PC 20:0

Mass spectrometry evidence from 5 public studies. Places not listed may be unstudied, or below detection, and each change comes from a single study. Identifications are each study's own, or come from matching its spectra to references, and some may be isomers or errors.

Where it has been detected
* kidney (Mus musculus)	2 studies
* blood (Homo sapiens)	1 study
* testis (Mus musculus)	1 study
* blood plasma (Mus musculus)	1 study
* retina (Mus musculus)	1 study
* sciatic nerve (Mus musculus)	1 study
* lung (Mus musculus)	1 study
* supraspinatus muscle (Rattus norvegicus)	1 study